## Chaetomium thermophilum CTHT_0033570, Elongation factor 2 [G0S5T7]

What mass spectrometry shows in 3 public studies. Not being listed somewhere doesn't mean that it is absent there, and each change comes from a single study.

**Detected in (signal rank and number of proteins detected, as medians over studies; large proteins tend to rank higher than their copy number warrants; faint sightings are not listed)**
- cultured cells	no. 4 of 5000 (1 study)
- mycelium	no. 8 of 3700 (1 study)

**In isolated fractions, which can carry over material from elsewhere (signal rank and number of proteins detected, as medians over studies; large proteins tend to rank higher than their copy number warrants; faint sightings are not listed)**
- cultured cells, high-molecular-weight SEC fractions	no. 320 of 3000 (1 study)